== RHTO_03722, Mitochondrial 40S ribosomal protein MRP2, Rhodotorula toruloides ==

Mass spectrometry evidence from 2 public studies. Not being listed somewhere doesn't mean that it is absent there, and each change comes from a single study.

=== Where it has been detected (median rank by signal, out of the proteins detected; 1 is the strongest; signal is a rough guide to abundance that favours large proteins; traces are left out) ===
cultured cells [no. 680 of 2600 (2 studies, 560 to 800)]

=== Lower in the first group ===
Rhodotorula toruloides cells grown on xylose in batch bioreactors | 120 h stationary phase vs 48 h exponential phase | 1.7x (n=3)
Rhodotorula toruloides cells grown on xylose in batch bioreactors | 168 h late stationary phase vs 48 h exponential phase | 1.6x (n=3)